**Podxl, Podocalyxin, Mus musculus**

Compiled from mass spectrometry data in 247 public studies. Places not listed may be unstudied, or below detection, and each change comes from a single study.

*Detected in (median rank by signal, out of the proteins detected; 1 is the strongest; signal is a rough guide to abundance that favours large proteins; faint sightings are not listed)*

* kidney glomerulus [rank 65 of 8800 (1 study)]
* glomerular endothelial cells [rank 58 of 4000 (1 study)]
* glomeruli [rank 150 of 9700 (1 study)]
* glomerulus [rank 130 of 4200 (5 studies, 14 to 290)]
* lung endothelial cells [rank 88 of 900 (1 study)]
* skeletal muscle endothelial cells [rank 100 of 810 (1 study)]
* liver endothelial cells [rank 240 of 4100 (1 study)]
* heart endothelial cells [rank 110 of 820 (1 study)]
* brain endothelial cells [rank 330 of 3100 (7 studies, 87 to 1200)]
* urine [rank 270 of 1300 (2 studies, 200 to 340)]
* lung [rank 650 of 5000 (21 studies, middle half 410 to 980)]
* pancreatic cancer cells [rank 910 of 7100 (1 study)]
* small cell lung cancer cells [rank 920 of 5700 (1 study)]
* KPK cells [rank 840 of 3700 (1 study)]
* liver sinusoidal endothelial cells [rank 1200 of 6500 (1 study)]
* tendon [rank 900 of 3600 (1 study)]
* mesangial cells [rank 890 of 3500 (1 study)]
* kidney [rank 1100 of 5100 (26 studies, middle half 890 to 1700)]
* bEnd.3 cells [rank 1200 of 5300 (2 studies, 1100 to 1300)]
* liver-recruited macrophages [rank 1100 of 4600 (1 study)]
* podocytes [rank 1200 of 5500 (2 studies, 23 to 2500)]
* kidney tubules [rank 1300 of 6100 (2 studies, 1100 to 1500)]
* embryo [rank 1300 of 5700 (1 study)]
* lung fibroblasts [rank 1500 of 7100 (1 study)]
* Ba/F3 cells [rank 1300 of 4900 (3 studies, 1100 to 1800)]
* right atrium [rank 1300 of 5500 (1 study)]
* cerebral microvessels [rank 880 of 2300 (1 study)]
* kidney cortex [rank 760 of 1700 (1 study)]
* right ventricle [rank 1400 of 5000 (2 studies)]
* thoracic aorta [rank 1800 of 7900 (1 study)]
* left atrium [rank 1500 of 5500 (1 study)]
* left ventricle [rank 1400 of 4900 (4 studies, 1200 to 2900)]
* lung neutrophils [rank 1300 of 3800 (1 study)]
* blood plasma [rank 760 of 1200 (2 studies, 740 to 790)]
* KP-1 cells [rank 1300 of 3600 (1 study)]
* lung tumor [rank 1600 of 5000 (2 studies, 610 to 2500)]
* epididymal white adipose tissue [rank 1800 of 6200 (3 studies, 1700 to 3300)]
* circle of Willis [rank 1500 of 4000 (1 study)]
* heart [rank 1500 of 4100 (27 studies, middle half 1200 to 1900)]
* aorta [rank 1700 of 4800 (1 study)]
* heart left ventricle [rank 1600 of 4600 (4 studies, 1100 to 1900)]
* adipose tissue [rank 2000 of 6500 (1 study)]
* brown adipose tissue [rank 1700 of 4700 (8 studies, middle half 1100 to 2600)]
* heart infarct border zone [rank 1400 of 2900 (1 study)]
* diaphragm [rank 2000 of 6100 (1 study)]
* gonadal white adipocytes [rank 2400 of 7600 (1 study)]
* soleus muscle [rank 1900 of 4500 (6 studies, 690 to 2400)]
* lung adenocarcinoma cells [rank 2100 of 5500 (1 study)]
* tibialis anterior muscle [rank 1200 of 1900 (1 study)]
* skeletal muscle [rank 1600 of 2900 (6 studies, 920 to 2600)]
* cardiomyocytes [rank 2300 of 5800 (2 studies, 1900 to 2700)]
* muscle-tendon junction [rank 1800 of 3400 (1 study)]
* microglia [rank 2800 of 7800 (2 studies, 1600 to 4000)]
* forebrain [rank 2800 of 7600 (1 study)]
* subcutaneous white adipose tissue [rank 2800 of 7100 (2 studies, 2500 to 3100)]
* cerebrospinal fluid [rank 1700 of 2800 (1 study)]
* head [rank 2500 of 5800 (1 study)]
* quadriceps muscle [rank 2200 of 4200 (2 studies, 2000 to 2400)]
* cortical GFP-negative cells [rank 2000 of 3200 (1 study)]
* intestine [rank 3100 of 7800 (2 studies, 2100 to 4100)]
* reticulocytes [rank 1800 of 2700 (1 study)]
* embryo head [rank 3000 of 7400 (1 study)]
* somites [rank 3000 of 7500 (1 study)]
* neural stem cells [rank 2800 of 6000 (2 studies, 1200 to 4300)]
* kidney medullary cells [rank 2300 of 4200 (1 study)]
* posterior presomitic mesoderm [rank 3100 of 7400 (1 study)]
* submandibular gland [rank 2200 of 3900 (1 study)]
* gonadal adipose tissue [rank 2900 of 6400 (1 study)]
* jejunum [rank 3300 of 7600 (2 studies, 1700 to 4900)]
* subcutaneous adipose tissue [rank 3500 of 8700 (1 study)]
* visceral adipose tissue [rank 3500 of 8700 (1 study)]
* prefrontal cortex [rank 3000 of 6200 (3 studies, 3000 to 3500)]
* embryonic stem cells [rank 2700 of 4900 (6 studies, 1600 to 4300)]
* AML12 cells [rank 2500 of 4100 (1 study)]
* pancreas [rank 3400 of 7400 (2 studies, 3200 to 3600)]
* anterior presomitic mesoderm [rank 3400 of 7500 (1 study)]
* MEF cells [rank 2900 of 5100 (1 study)]
* ileum [rank 3100 of 6100 (1 study)]
* ovary [rank 3600 of 7900 (1 study)]
* striatum [rank 3600 of 7800 (3 studies, 3000 to 6100)]
* stomach [rank 3600 of 7700 (3 studies, 2000 to 4100)]
* sublingual gland [rank 2600 of 3900 (1 study)]
* retinal progenitor cells [rank 2900 of 4700 (1 study)]
* colon [rank 4200 of 9400 (2 studies, 3400 to 5000)]
* cortex [rank 3500 of 6700 (1 study)]
* astrocytes [rank 3600 of 6800 (2 studies, 3000 to 4200)]
* distal colon [rank 3400 of 6000 (1 study)]
* large intestine [rank 3700 of 7300 (1 study)]
* gastruloids [rank 3300 of 5500 (1 study)]
* LLC cells [rank 3300 of 5500 (1 study)]
* CGR8 cells [rank 3400 of 6000 (1 study)]
* spleen [rank 4200 of 8600 (3 studies, 3600 to 5500)]
* embryonic cerebral cortex [rank 3300 of 5300 (1 study)]
* retina [rank 3900 of 7300 (3 studies, 2000 to 3900)]
* thalamus [rank 4300 of 8800 (1 study)]
* proximal colon [rank 3600 of 5900 (1 study)]
* neuroblastoma tumor [rank 4200 of 8200 (2 studies, 3700 to 4800)]
* pancreatic islets [rank 4000 of 7200 (4 studies, 1600 to 5100)]
* mIMCD-3 cells [rank 3400 of 5100 (2 studies, 3200 to 3700)]
* neural retina [rank 3900 of 6200 (2 studies, 3100 to 4600)]
* MH22a cells [rank 4000 of 6300 (1 study)]
* hippocampus [rank 4200 of 6700 (6 studies, 3300 to 5600)]
* hepatoma cells [rank 4700 of 8600 (1 study)]
* liver [rank 4300 of 6900 (14 studies, middle half 3500 to 4800)]
* cortical neurons [rank 4300 of 6900 (1 study)]
* small intestine [rank 4100 of 6000 (2 studies, 3500 to 4600)]
* brain [rank 4500 of 6900 (11 studies, middle half 3000 to 5200)]
* cerebral cortex [rank 4500 of 7100 (4 studies, 2700 to 5500)]
* cardiac outflow tract [rank 4300 of 6200 (1 study)]
* hippocampal neurons [rank 4700 of 7300 (2 studies, 4300 to 5200)]
* mammary xenograft tumor (Homo sapiens with Mus musculus) [rank 5400 of 8100 (1 study)]
* Hepa 1-6 cells [rank 5300 of 7800 (1 study)]
* dorsal root ganglion [rank 6000 of 8800 (2 studies, 5500 to 6600)]

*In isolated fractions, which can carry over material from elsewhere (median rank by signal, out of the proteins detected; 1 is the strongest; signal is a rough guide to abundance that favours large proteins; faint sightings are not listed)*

* brain microvessels, microvascular fragments [rank 48 of 9100 (1 study)]
* pancreatic cancer cells, cell surface [rank 38 of 590 (1 study)]
* lung, nuclear extract [rank 180 of 7400 (1 study)]
* embryonic stem cells, cell surface [rank 100 of 1000 (1 study)]
* kidney, nuclear extract [rank 380 of 7200 (1 study)]
* embryonic fibroblasts, cell surface [rank 120 of 570 (1 study)]
* lung, integral membranes [rank 370 of 2200 (1 study)]
* lung, extracellular vesicles [rank 460 of 2600 (1 study)]
* dermal microvascular endothelial cells, extracellular vesicles [rank 620 of 3300 (1 study)]
* lung, insoluble fraction [rank 540 of 2000 (1 study)]
* small intestinal epithelial cells, membranes [rank 1600 of 6400 (1 study)]

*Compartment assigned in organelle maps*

* plasma membrane [cortical neurons]

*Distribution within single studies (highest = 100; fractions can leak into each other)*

* podocytes 100, glomerular endothelial cells 32, mesangial cells 2
* kidney 100, liver 18, brain 14
* lung 100, kidney 32, spleen 3
* kidney 100, brain 30, liver 17
* lung 100, kidney 43, heart 33, gonadal adipose tissue 15, down to brain 5
* fractions of neural stem cells: nucleus 100, whole 50, cytosol 24
* fractions of 4T1 cells: 2800 g pellet 100, large extracellular vesicles 86, motile vesicles 51, blebbisomes 28, down to small extracellular vesicles 18

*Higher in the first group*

* voluntary wheel running vs sedentary, male mice at ZT16 [biceps femoris muscle of young mice]: 1.5× (n=3)
* Compound 27 Elovl1 inhibitor (7 days) vs vehicle [membrane fraction of bone marrow cells from INR leukemic mice co-cultured with bone marrow endothelial cells]: 1.8× (n=3)
* diet-induced obesity (high-fat diet) vs normal chow control [brown adipose tissue of adult male C57BL/6J mice]: 1.7× (n=6)
* CYLD-deficient vs wild-type, day 3 of reprogramming [mouse embryonic fibroblasts and early iPSC colonies during reprogramming with Yamanaka factors]: 1.6× (n=3)
* day 3 vs day 0 of reprogramming, wild-type [mouse embryonic fibroblasts and early iPSC colonies during reprogramming with Yamanaka factors]: quantified only in WT day 3 (n=3)
* day 3 vs day 0 of reprogramming, CYLD-deficient [mouse embryonic fibroblasts and early iPSC colonies during reprogramming with Yamanaka factors]: quantified only in KO day 3 (n=3)
* serum/LIF steady state vs 2iL ground state [mouse E14Tg2a embryonic stem cells]: 2.1× (n=3)
* epiblast-like stem cells (72 h) vs 2iL ground state [mouse E14Tg2a embryonic stem cells]: 3.4× (n=3)
* 2iL to serum/LIF for 1 day vs 2iL [mouse E14Tg2a embryonic stem cells]: 6.1× (n=3)
* 2iL to serum/LIF for 3 days vs 2iL [mouse E14Tg2a embryonic stem cells]: 7.4× (n=3); this study has 3 more such comparisons
* 48 h vs 0 h [mouse embryonic stem cell-derived gastruloids]: 2.1× (n=3)
* Igf2bp2 overexpression vs empty vector [hematopoietic stem cells from mice]: 1.7× (n=5)
* Kras G12D induction (doxycycline 24 h) vs uninduced [RNA-crosslinked protein interface fraction (OOPS) of mouse iKras pancreatic ductal adenocarcinoma cells]: 1.6× (n=6)
* high-fat diet-induced obesity vs chow-fed control [inguinal white adipose tissue of adult male C57BL/6J mice]: 1.9× (n=5)
* unilateral ureteral obstruction vs sham operation [kidney of adult mice]: 1.8× (n=5)
* C26 tumour-bearing cachexia vs PBS control, both vehicle-treated [liver of adult male CD2F1 mice]: 1.5× (n=4)
* Ndufs4 knockout vs non-targeting control [allograft tumors of mouse melanoma cells grown in C57BL/6 mice]: 1.5× (n=4)
* Fbxw7 knockout vs wild type [mouse mIMCD3 inner medullary collecting duct cells]: 1.5× (n=6)
* Maea conditional knockout (Vav1-Cre) vs wild type [sorted blood reticulocytes of mice]: 1.5× (n=2)
* NHWD870 (4 mg/kg, 3 weeks) vs untreated [testis of six-week-old male C57 mice]: 1.4× (n=3)

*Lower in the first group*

* DSS colitis day 10 vs healthy [decellularized extracellular matrix of colon from mice]: 2.1× (n=5)
* DSS colitis day 80 vs healthy [decellularized extracellular matrix of colon from mice]: 2.9× (n=5)
* 72 h vs 0 h [mouse embryonic stem cell-derived gastruloids]: 1.8× (n=3)
* 96 h vs 0 h [mouse embryonic stem cell-derived gastruloids]: 2.1× (n=3)
* 120 h vs 0 h [mouse embryonic stem cell-derived gastruloids]: 1.8× (n=3)
* medium from Atg7 knockout adipocytes vs medium from wild type adipocytes, both on high-fat diet [medium conditioned for 24 h by gonadal white adipose tissue adipocytes from high-fat-diet-fed mice]: 3.3× (n=4)
* Taz knockout vs wild type, both on regular chow [heart of mice fed regular chow or nicotinamide riboside chow]: 1.9× (n=6)
* Slc6a6 (TauT) knockout vs wild type [Lin-negative leukemia stem cells sorted from spleens of leukemic mice]: 1.6× (n=5)
* bleomycin (21 days) vs PBS, in wild type [lung of adult C57BL/6J mice]: 1.3× (n=3)
* Mettl9 knockout vs wild type [neural stem cells differentiated in culture from mouse E14 embryonic stem cells]: 1.9× (n=3)
* 24 h 2D culture of primary hepatocytes vs whole liver [primary hepatocytes isolated from liver of adult male C57BL/6NTac mice and 2D-cultured vs liver of adult male C57BL/6NTac mice]: 7.7× (n=8)
* 4 weeks vs 1 week of age [spleen of C57BL/6J mice]: 1.9× (n=10)
* proximal tubule megalin deletion vs Cre-negative control, before cardiac arrest and CPR [24 h urine collections from adult LRP2(fl/fl);apoE-Cre mice]: 4.3× (n=2)

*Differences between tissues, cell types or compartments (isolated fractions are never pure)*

* MoVes vs small EVs [extracellular vesicles from mouse 4T1 breast cancer cells]: 3.2× higher (n=3)
* MoVes vs large EVs [extracellular vesicles from mouse 4T1 breast cancer cells]: 1.8× lower (n=3)
* brain capillary fraction vs whole brain lysate [Mus musculus]: 15× higher (n=4)
* isolated brain endothelial cells vs full brain tissue [Mus musculus]: 23× higher (n=4)
* RFP-positive vs reporter-negative cells [FACS-sorted cells from mouse embryonic stem cell-derived gastruloids]: 5.6× higher (n=3)
* kidney vs brain [Mus musculus]: 7.1× higher (n=2)
* kidney vs brain [Mus musculus]: 3.3× higher (n=2)
* kidney vs liver, ZT4 [Mus musculus nuclear extract]: 26× higher (n=3)
* kidney vs liver, ZT7 [Mus musculus nuclear extract]: 12× higher (n=3)
* kidney vs liver, ZT10 [Mus musculus nuclear extract]: 6.3× higher (n=3)
* left atrium vs left ventricle [heart tissue of mice]: 1.5× lower (n=3)
* lung vs kidney [Mus musculus]: 2.8× higher (n=3)
* lung vs liver, ZT7 [Mus musculus nuclear extract]: 39× higher (n=3)
* lung vs liver, ZT10 [Mus musculus nuclear extract]: 63× higher (n=3)
* mesangial cells vs endothelial cells [Mus musculus]: 14× lower (n=5)
* nucleus vs whole cell input [mouse neural stem cells]: 1.8× higher (n=4)
* nucleus vs cytosol [mouse neural stem cells]: 3.9× higher (n=4)
* podocytes vs endothelial cells [Mus musculus]: 2.7× higher (n=5)
* outer nuclear layer vs photoreceptor segments, in control mice [Mus musculus]: 2.3× lower (n=6)

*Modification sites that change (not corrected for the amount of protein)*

* Y452 phosphotyrosine (Q9R0M4): Fgfr2 lacking exon 18 vs full-length Fgfr2 [mouse NMuMG mammary epithelial cells stably expressing the indicated construct]: 6.6× higher (n=3)